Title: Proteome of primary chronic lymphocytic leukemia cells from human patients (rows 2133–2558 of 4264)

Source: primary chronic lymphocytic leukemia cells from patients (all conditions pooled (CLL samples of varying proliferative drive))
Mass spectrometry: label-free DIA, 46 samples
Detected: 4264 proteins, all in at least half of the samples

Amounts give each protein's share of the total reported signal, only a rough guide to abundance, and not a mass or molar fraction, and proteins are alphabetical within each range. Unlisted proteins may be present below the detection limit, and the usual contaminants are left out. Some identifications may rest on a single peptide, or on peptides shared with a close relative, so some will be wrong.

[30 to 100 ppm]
ATP-binding cassette sub-family B member 10, mitochondrial (ABCB10)
Isobutyryl-CoA dehydrogenase, mitochondrial (ACAD8)
Malonate--CoA ligase ACSF3, mitochondrial (ACSF3)
Activity-dependent neuroprotector homeobox protein (ADNP)
Protein argonaute-1 (AGO1)
A-kinase anchor protein 13 (AKAP13)
N-acetylglucosamine-6-phosphate deacetylase (AMDHD2)
Ankyrin repeat domain-containing protein 13A (ANKRD13A)
Methylthioribulose-1-phosphate dehydratase (APIP)
Serine/threonine-protein kinase A-Raf (ARAF)
Arf-GAP with Rho-GAP domain, ANK repeat and PH domain-containing protein 1 (ARAP1)
ADP-ribosylation factor 4 (ARF4)
Brefeldin A-inhibited guanine nucleotide-exchange protein 2 (ARFGEF2)
E3 ubiquitin-protein ligase ARIH1 (ARIH1)
ADP-ribosylation factor-like protein 1 (ARL1)
ATPase family AAA domain-containing protein 3B (ATAD3B)
Ubiquitin-like-conjugating enzyme ATG3 (ATG3)
Atlastin-3 (ATL3)
Sodium/potassium-transporting ATPase subunit beta-3 (ATP1B3)
Ataxin-3 (ATXN3)
Large proline-rich protein BAG6 (BAG6)
Lys-63-specific deubiquitinase BRCC36 (BRCC3)
UPF0235 protein C15orf40 (C15orf40)
Caspase-3 (CASP3)
3-oxoacyl-[acyl-carrier-protein] reductase (CBR4)
Coiled-coil domain-containing protein 50 (CCDC50)
Girdin (CCDC88A)
Monocyte differentiation antigen CD14 (CD14)
Cyclin-dependent kinase 14 (CDK14)
Charged multivesicular body protein 1a (CHMP1A)
Probable cytosolic iron-sulfur protein assembly protein CIAO1 (CIAO1)
COX assembly mitochondrial protein 2 homolog (CMC2)
Cx9C motif-containing protein 4 (CMC4)
CCR4-NOT transcription complex subunit 2 (CNOT2)
COP9 signalosome complex subunit 7b (COPS7B)
Ubiquinone biosynthesis monooxygenase COQ6, mitochondrial (COQ6)
Cleavage and polyadenylation specificity factor subunit 3 (CPSF3)
Cleavage and polyadenylation specificity factor subunit 4 (CPSF4)
Carnitine O-palmitoyltransferase 2, mitochondrial (CPT2)
Casein kinase II subunit alpha' (CSNK2A2)
RNA polymerase II subunit A C-terminal domain phosphatase (CTDP1)
CTP synthase 2 (CTPS2)
Death domain-associated protein 6 (DAXX)
Lipoamide acyltransferase component of branched-chain alpha-keto acid dehydrogenase complex, mitochondrial (DBT)
Dynamin-binding protein (DNMBP)
Destrin (DSTN)
Zinc phosphodiesterase ELAC protein 2 (ELAC2)
ERI1 exoribonuclease 3 (ERI3)
Erlin-2 (ERLIN2)
Exosome complex component RRP4 (EXOSC2)
Protein FAM114A2 (FAM114A2)
Elongation factor G, mitochondrial (GFM1)
Glucocorticoid modulatory element-binding protein 2 (GMEB2)
Gasdermin-D (GSDMD)
Glutathione synthetase (GSS)
Transcription initiation factor IIA subunit 1 (GTF2A1)
Granzyme A (GZMA)
Histone acetyltransferase type B catalytic subunit (HAT1)
Histone deacetylase 2 (HDAC2)
Haloacid dehalogenase-like hydrolase domain-containing protein 3 (HDHD3)
HEAT repeat-containing protein 1 (HEATR1)
Scaffold protein ILK (ILK)
Interferon regulatory factor 4 (IRF4)
Protein jagunal homolog 1 (JAGN1)
Histone acetyltransferase KAT7 (KAT7)
Lysine-specific histone demethylase 1A (KDM1A)
Lysine-specific demethylase 2A (KDM2A)
Kinesin-1 heavy chain (KIF5B)
Importin subunit alpha-3 (KPNA4)
Kinectin (KTN1)
Ragulator complex protein LAMTOR1 (LAMTOR1)
Ragulator complex protein LAMTOR5 (LAMTOR5)
Protein LBH (LBH)
DNA ligase 3 (LIG3)
Lipoma-preferred partner (LPP)
Protein LZIC (LZIC)
MAP kinase-activated protein kinase 2 (MAPKAPK2)
Myristoylated alanine-rich C-kinase substrate (MARCKS)
DNA replication licensing factor MCM2 (MCM2)
MICOS complex subunit MIC10 (MICOS10)
Large ribosomal subunit protein uL15m (MRPL15)
Large ribosomal subunit protein uL24m (MRPL24)
Large ribosomal subunit protein uL4m (MRPL4)
Large ribosomal subunit protein mL41 (MRPL41)
Large ribosomal subunit protein mL50 (MRPL50)
Cytochrome b (MT-CYB)
NADH-ubiquinone oxidoreductase chain 6 (MT-ND6)
Myb-binding protein 1A (MYBBP1A)
NADH dehydrogenase [ubiquinone] 1 alpha subcomplex subunit 7 (NDUFA7)
Negative elongation factor A (NELFA)
Negative elongation factor B (NELFB)
NIF3-like protein 1 (NIF3L1)
Nucleolar complex protein 3 homolog (NOC3L)
BOS complex subunit NOMO1 (NOMO1)
Kinetochore-associated protein NSL1 homolog (NSL1)
28S rRNA (cytosine-C(5))-methyltransferase (NSUN5)
Nuclear pore complex protein Nup85 (NUP85)
Polyadenylate-binding protein 4 (PABPC4)
Polyadenylate-binding protein-interacting protein 1 (PAIP1)
Bifunctional 3'-phosphoadenosine 5'-phosphosulfate synthase 1 (PAPSS1)
Pterin-4-alpha-carbinolamine dehydratase 2 (PCBD2)
Chronophin (PDXP)
Platelet endothelial cell adhesion molecule (PECAM1)
Geranylgeranyl transferase type-1 subunit beta (PGGT1B)
Phosphatidylinositol transfer protein beta isoform (PITPNB)
NADPH--cytochrome P450 reductase (POR)
Protein phosphatase 1 regulatory subunit 14B (PPP1R14B)
Neurabin-2 (PPP1R9B)
Serine/threonine-protein phosphatase 2A 56 kDa regulatory subunit gamma isoform (PPP2R5C)
Calcineurin subunit B type 1 (PPP3R1)
Serine/threonine-protein phosphatase 4 regulatory subunit 3A (PPP4R3A)
Serine/threonine-protein phosphatase 5 (PPP5C)
Guanine nucleotide-exchange factor SEC12 (PREB)
5'-AMP-activated protein kinase catalytic subunit alpha-1 (PRKAA1)
Tyrosine-protein phosphatase non-receptor type 12 (PTPN12)
Tyrosine-protein phosphatase non-receptor type 2 (PTPN2)
Rab3 GTPase-activating protein catalytic subunit (RAB3GAP1)
Rab3 GTPase-activating protein non-catalytic subunit (RAB3GAP2)
RNA-binding protein 26 (RBM26)
RNA binding motif protein, X-linked-like-1 (RBMXL1)
Regulator of G-protein signaling 14 (RGS14)
2-iminobutanoate/2-iminopropanoate deaminase (RIDA)
E3 ubiquitin-protein ligase RNF126 (RNF126)
E3 ubiquitin-protein ligase BRE1A (RNF20)
E3 ubiquitin-protein ligase RNF213 (RNF213)
Large ribosomal subunit protein eL39 (RPL39/RPL39P5)
Ribosomal protein uL30-like (RPL7L1)
Regulation of nuclear pre-mRNA domain-containing protein 2 (RPRD2)
Ras-related GTP-binding protein C (RRAGC)
U3 small nucleolar RNA-interacting protein 2 (RRP9)
SR-related and CTD-associated factor 4 (SCAF4)
Selenocysteine lyase (SCLY)
Protein SCO1 homolog, mitochondrial (SCO1)
Superkiller complex protein 8 (SKIC8)
Sorting nexin-17 (SNX17)
Signal recognition particle subunit SRP72 (SRP72)
Signal recognition particle receptor subunit beta (SRPRB)
Serine/threonine-protein kinase 38 (STK38)
Syntaxin-12 (STX12)
Inactive C-alpha-formylglycine-generating enzyme 2 (SUMF2)
Transcription initiation factor TFIID subunit 10 (TAF10)
Transcription initiation factor TFIID subunit 4 (TAF4)
Transducin beta-like protein 3 (TBL3)
Transmembrane 9 superfamily member 2 (TM9SF2)
Protein disulfide-isomerase TMX3 (TMX3)
Toll-interacting protein (TOLLIP)
Thiamine pyrophosphokinase 1 (TPK1)
E3 ubiquitin-protein ligase TRIM21 (TRIM21)
Translocator protein (TSPO)
Tetratricopeptide repeat protein 1 (TTC1)
Ubiquitin-like modifier-activating enzyme 5 (UBA5)
Ubiquitin-conjugating enzyme E2 A (UBE2A)
Ubiquitin-protein ligase E3A (UBE3A)
UBX domain-containing protein 7 (UBXN7)
Protein VAC14 homolog (VAC14)
Vacuolar protein sorting-associated protein 16 homolog (VPS16)
pre-mRNA 3' end processing protein WDR33 (WDR33)
Y-FGCZCont00374
Y-box-binding protein 3 (YBX3)
YTH domain-containing protein 1 (YTHDC1)
Tyrosine-protein kinase ZAP-70 (ZAP70)
Zinc finger CCCH domain-containing protein 14 (ZC3H14)
Zinc finger protein 414 (ZNF414)

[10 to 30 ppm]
Aladin (AAAS)
BRISC complex subunit Abraxas 2 (ABRAXAS2)
Arf-GAP with coiled-coil, ANK repeat and PH domain-containing protein 2 (ACAP2)
Cytoplasmic aconitate hydratase (ACO1)
A-kinase anchor protein 8 (AKAP8)
Dolichyl-phosphate beta-glucosyltransferase (ALG5)
AMP deaminase 3 (AMPD3)
Serine/threonine-protein phosphatase 6 regulatory ankyrin repeat subunit B (ANKRD44)
AP-3 complex subunit delta-1 (AP3D1)
RNA helicase aquarius (AQR)
ADP-ribosylation factor GTPase-activating protein 2 (ARFGAP2)
Arfaptin-1 (ARFIP1)
Rho GTPase-activating protein 15 (ARHGAP15)
Rho GTPase-activating protein 24 (ARHGAP24)
AT-rich interactive domain-containing protein 1B (ARID1B)
ADP-ribosylation factor-like protein 2 (ARL2)
Activating transcription factor 7-interacting protein 1 (ATF7IP)
Plasma membrane calcium-transporting ATPase 1 (ATP2B1)
V-type proton ATPase subunit C 1 (ATP6V1C1)
Ataxin-10 (ATXN10)
Lipid droplet-regulating VLDL assembly factor AUP1 (AUP1)
BAG family molecular chaperone regulator 1 (BAG1)
Bcl-2 homologous antagonist/killer (BAK1)
B-cell scaffold protein with ankyrin repeats (BANK1)
BRCA2 and CDKN1A-interacting protein (BCCIP)
2-oxoisovalerate dehydrogenase subunit beta, mitochondrial (BCKDHB)
B-cell lymphoma/leukemia 10 (BCL10)
Tyrosine-protein kinase Blk (BLK)
Biogenesis of lysosome-related organelles complex 1 subunit 1 (BLOC1S1)
BLOC-1-related complex subunit 6 (BORCS6)
BRI3-binding protein (BRI3BP)
Uncharacterized protein C11orf98 (C11orf98)
Splicing factor C9orf78 (C9orf78)
Histone-arginine methyltransferase CARM1 (CARM1)
Caspase-8 (CASP8)
Coiled-coil domain-containing protein 86 (CCDC86)
C-C chemokine receptor type 7 (CCR7)
B-cell antigen receptor complex-associated protein beta chain (CD79B)
Cell division cycle protein 27 homolog (CDC27)
Cyclin-dependent kinase 9 (CDK9)
CUGBP Elav-like family member 1 (CELF1)
Centromere protein C (CENPC)
Centrosome-associated protein CEP250 (CEP250)
Cilia- and flagella-associated protein 20 (CFAP20)
Chromodomain-helicase-DNA-binding protein 2 (CHD2)
Chitinase domain-containing protein 1 (CHID1)
Cysteine and histidine-rich domain-containing protein 1 (CHORDC1)
Cap-specific mRNA (nucleoside-2'-O-)-methyltransferase 1 (CMTR1)
CCR4-NOT transcription complex subunit 1 (CNOT1)
CCR4-NOT transcription complex subunit 9 (CNOT9)
CREB-regulated transcription coactivator 1 (CRTC1)
Cleavage stimulation factor subunit 1 (CSTF1)
CTP synthase 1 (CTPS1)
Dipeptidyl peptidase 1 (CTSC)
Cytoplasmic FMR1-interacting protein 1 (CYFIP1)
Cytochrome P450 20A1 (CYP20A1)
Small ribosomal subunit protein mS29 (DAP3)
DCN1-like protein 1 (DCUN1D1)
DENN domain-containing protein 1C (DENND1C)
Decreased expression in renal and prostate cancer protein (DERPC)
Dehydrogenase/reductase SDR family member 1 (DHRS1)
DnaJ homolog subfamily C member 11 (DNAJC11)
DnaJ homolog subfamily C member 13 (DNAJC13)
Mitochondrial import inner membrane translocase subunit TIM14 (DNAJC19)
Deoxyribonuclease-1 (DNASE1)
Deoxyribonuclease-2-alpha (DNASE2)
Docking protein 3 (DOK3)
Enoyl-CoA delta isomerase 2 (ECI2)
Selenocysteine-specific elongation factor (EEFSEC)
Elongation factor-like GTPase 1 (EFL1)
ELMO domain-containing protein 2 (ELMOD2)
Exosome complex component RRP46 (EXOSC5)
NADPH:adrenodoxin oxidoreductase, mitochondrial (FDXR)
FGFR1 oncogene partner 2 (FGFR1OP2)
Four and a half LIM domains protein 1 (FHL1)
Ferritin heavy chain (FTH1)
Alpha-ketoglutarate-dependent dioxygenase FTO (FTO)
pre-rRNA 2'-O-ribose RNA methyltransferase FTSJ3 (FTSJ3)
Gamma-aminobutyric acid receptor-associated protein-like 2 (GABARAPL2)
Cyclin-G-associated kinase (GAK)
Glutamine amidotransferase-like class 1 domain-containing protein 1 (GATD1)
Glycine amidinotransferase, mitochondrial (GATM)
1,4-alpha-glucan-branching enzyme (GBE1)
ADP-ribosylation factor-binding protein GGA1 (GGA1)
Glycolipid transfer protein (GLTP)
GMP reductase 2 (GMPR2)
Golgi phosphoprotein 3 (GOLPH3)
G patch domain-containing protein 11 (GPATCH11)
Progranulin (GRN)
Glutamate-rich WD repeat-containing protein 1 (GRWD1)
Probable E3 ubiquitin-protein ligase HERC4 (HERC4)
Beta-hexosaminidase subunit beta (HEXB)
Protein HEXIM1 (HEXIM1)
HLA class II histocompatibility antigen, DQ alpha 1 chain (HLA-DQA1)
Interferon-induced 35 kDa protein (IFI35)
Immunoglobulin-binding protein 1 (IGBP1)
Immunoglobulin heavy variable 3-30-3 (IGHV3-30-3)
NF-kappa-B essential modulator (IKBKG)
Integrator complex subunit 11 (INTS11)
Interleukin-1 receptor-associated kinase 4 (IRAK4)
Ubiquitin-like protein ISG15 (ISG15)
Integrin alpha-M (ITGAM)
Integrin beta-3 (ITGB3)
BTB/POZ domain-containing protein KCTD12 (KCTD12)
Protein KRI1 homolog (KRI1)
Kynurenine--oxoglutarate transaminase 1 (KYAT1)
Kynurenine--oxoglutarate transaminase 3 (KYAT3)
La-related protein 7 (LARP7)
LEM domain-containing protein 2 (LEMD2)
Lysosomal acid lipase/cholesteryl ester hydrolase (LIPA)
Microtubule-associated protein 2 (MAP2)
Dual specificity mitogen-activated protein kinase kinase 2 (MAP2K2)
Protein max (MAX)
DNA replication licensing factor MCM4 (MCM4)
Mediator of DNA damage checkpoint protein 1 (MDC1)
Protein MEMO1 (MEMO1)
Menin (MEN1)
N(6)-adenosine-methyltransferase non-catalytic subunit METTL14 (METTL14)
Malonyl-CoA decarboxylase, mitochondrial (MLYCD)
MOB kinase activator 2 (MOB2)
Mitochondrial pyruvate carrier 2 (MPC2)
Large ribosomal subunit protein uL1m (MRPL1)
Large ribosomal subunit protein uL22m (MRPL22)
Large ribosomal subunit protein mL37 (MRPL37)
Large ribosomal subunit protein mL43 (MRPL43)
Large ribosomal subunit protein mL46 (MRPL46)
Large ribosomal subunit protein uL29m (MRPL47)
Large ribosomal subunit protein mL62 (MRPL58)
Small ribosomal subunit protein uS17m (MRPS17)
Small ribosomal subunit protein mS22 (MRPS22)
Small ribosomal subunit protein bS1m (MRPS28)
Small ribosomal subunit protein mS34 (MRPS34)
Small ribosomal subunit protein bS6m (MRPS6)
NADH-ubiquinone oxidoreductase chain 5 (MT-ND5)
Metallothionein-2 (MT2A/MT1E/MT1G/…)
Metastasis-associated protein MTA1 (MTA1)
Interferon-induced GTP-binding protein Mx1 (MX1)
Unconventional myosin-If (MYO1F)
Unconventional myosin-IXb (MYO9B)
Nibrin (NBN)
Nuclear cap-binding protein subunit 3 (NCBP3)
SH2/SH3 adapter protein NCK1 (NCK1)
BOS complex subunit NCLN (NCLN)
NADH dehydrogenase [ubiquinone] 1 beta subcomplex subunit 6 (NDUFB6)
Negative elongation factor C/D (NELFCD)
NFATC2-interacting protein (NFATC2IP)
Cysteine desulfurase (NFS1)
Neurolysin, mitochondrial (NLN)
Nucleolar complex protein 2 homolog (NOC2L)
Polynucleotide 5'-hydroxyl-kinase NOL9 (NOL9)
Nucleolar protein 9 (NOP9)
Endonuclease III-like protein 1 (NTHL1)
Cytosolic Fe-S cluster assembly factor NUBP2 (NUBP2)
Diphosphoinositol polyphosphate phosphohydrolase 1 (NUDT3)
Nucleoporin Nup37 (NUP37)
Nuclear pore glycoprotein p62 (NUP62)
Nuclear RNA export factor 1 (NXF1)
2'-5'-oligoadenylate synthase 1 (OAS1)
Esterase OVCA2 (OVCA2)
RNA polymerase II-associated factor 1 homolog (PAF1)
PALM2-AKAP2 fusion protein (PALM2AKAP2)
Poly(A) polymerase alpha (PAPOLA)
Gamma-parvin (PARVG)
mRNA (2'-O-methyladenosine-N(6)-)-methyltransferase (PCIF1)
[Pyruvate dehydrogenase (acetyl-transferring)] kinase isozyme 3, mitochondrial (PDK3)
PDZ and LIM domain protein 2 (PDLIM2)
Platelet factor 4 (PF4)
Prefoldin subunit 4 (PFDN4)
ATP-dependent 6-phosphofructokinase, muscle type (PFKM)
Glycerol-3-phosphate phosphatase (PGP)
5-phosphohydroxy-L-lysine phospho-lyase (PHYKPL)
GPI-anchor transamidase component PIGT (PIGT)
Phosphatidylinositol 5-phosphate 4-kinase type-2 beta (PIP4K2B)
Serine/threonine-protein kinase N1 (PKN1)
Phospholipase B-like 1 (PLBD1)
Pleckstrin homology domain-containing family O member 1 (PLEKHO1)
Bifunctional polynucleotide phosphatase/kinase (PNKP)
Pyridoxine-5'-phosphate oxidase (PNPO)
Peptidyl-prolyl cis-trans isomerase-like 4 (PPIL4)
Serine/threonine-protein phosphatase 1 regulatory subunit 10 (PPP1R10)
Serine/threonine-protein phosphatase 2B catalytic subunit gamma isoform (PPP3CC)
Serine/threonine-protein phosphatase 4 regulatory subunit 2 (PPP4R2)
Peptidylprolyl isomerase domain and WD repeat-containing protein 1 (PPWD1)
Prolyl endopeptidase (PREP)
Bone marrow proteoglycan (PRG2)
Protein kinase C delta type (PRKCD)
Proteasome subunit beta type-6 (PSMB6)
Proline-serine-threonine phosphatase-interacting protein 1 (PSTPIP1)
N-acetyltaurine hydrolase (PTER)
Protein-tyrosine kinase 2-beta (PTK2B)
Phosphatidylglycerophosphatase and protein-tyrosine phosphatase 1 (PTPMT1)
Queuine tRNA-ribosyltransferase catalytic subunit 1 (QTRT1)
Rab11 family-interacting protein 1 (RAB11FIP1)
Ras-related protein Rab-30 (RAB30)
Ras-related protein Rab-4B (RAB4B)
Rab5 GDP/GTP exchange factor (RABGEF1)
Geranylgeranyl transferase type-2 subunit beta (RABGGTB)
Ras GTPase-activating protein 1 (RASA1)
Retinoblastoma-binding protein 5 (RBBP5)
RNA-binding protein 12B (RBM12B)
Receptor expression-enhancing protein 5 (REEP5)
Resistin (RETN)
Replication factor C subunit 3 (RFC3)
Chaperone Ric-8A (RIC8A)
Antiviral innate immune response receptor RIG-I (RIGI)
E3 ubiquitin-protein ligase RING1 (RING1)
Ribonuclease K6 (RNASE6)
RING-box protein 2 (RNF7)
RNA polymerase II-associated protein 3 (RPAP3)
Ribonuclease P protein subunit p30 (RPP30)
Ras-related GTP-binding protein A (RRAGA)
SLP adapter and CSK-interacting membrane protein (SCIMP)
Syntenin-1 (SDCBP)
Splicing regulator SDE2 (SDE2)
Succinate dehydrogenase cytochrome b560 subunit, mitochondrial (SDHC)
Small EDRK-rich factor 2 (SERF2)
Endophilin-A2 (SH3GL1)
Signaling threshold-regulating transmembrane adapter 1 (SIT1)
SWI/SNF-related matrix-associated actin-dependent regulator of chromatin subfamily A member 4 (SMARCA4)
Survival motor neuron protein (SMN1)
Small nuclear ribonucleoprotein E (SNRPE)
Sperm-associated antigen 7 (SPAG7)
Splicing regulatory glutamine/lysine-rich protein 1 (SREK1)
Signal recognition particle receptor subunit alpha (SRPRA)
RNA polymerase II subunit A C-terminal domain phosphatase SSU72 (SSU72)
StAR-related lipid transfer protein 7, mitochondrial (STARD7)
Stromal interaction molecule 1 (STIM1)
Transcription elongation factor SPT6 (SUPT6H)
Surfeit locus protein 1 (SURF1)
Nesprin-3 (SYNE3)
Deoxyribonuclease TATDN1 (TATDN1)
Serine/threonine-protein kinase TBK1 (TBK1)
Transcription elongation factor A protein-like 3 (TCEAL3)
Protein THEM6 (THEM6)
THO complex subunit 1 (THOC1)
TIP41-like protein (TIPRL)
Transmembrane emp24 domain-containing protein 4 (TMED4)
Mechanosensitive cation channel TMEM63A (TMEM63A)
Trimethyllysine dioxygenase, mitochondrial (TMLHE)
Transmembrane and ubiquitin-like domain-containing protein 1 (TMUB1)
Tumor protein p53-inducible protein 11 (TP53I11)
Trafficking protein particle complex subunit 4 (TRAPPC4)
E3 ubiquitin-protein ligase TRIP12 (TRIP12)
TSC22 domain family protein 4 (TSC22D4)
Ubiquitin-like modifier-activating enzyme 7 (UBA7)
Ubiquitin-associated and SH3 domain-containing protein B (UBASH3B)
Ubiquitin-conjugating enzyme E2 G1 (UBE2G1)
Ubiquitin-conjugating enzyme E2 R2 (UBE2R2)
Ubiquitin-like protein 5 (UBL5)
Uridine 5'-monophosphate synthase (UMPS)
Protein unc-45 homolog A (UNC45A)
Uracil-DNA glycosylase (UNG)
U3 small nucleolar RNA-associated protein 25 homolog (UTP25)
Vesicle-associated membrane protein 3 (VAMP3)
Vesicle-associated membrane protein 7 (VAMP7)
WW domain-binding protein 2 (WBP2)
WD repeat-containing protein 43 (WDR43)
Pre-mRNA-splicing factor SYF1 (XAB2)
YLP motif-containing protein 1 (YLPM1)
Zinc finger C3HC-type protein 1 (ZC3HC1)
Zinc fingers and homeoboxes protein 2 (ZHX2)
DBIRD complex subunit ZNF326 (ZNF326)
Zinc finger protein 638 (ZNF638)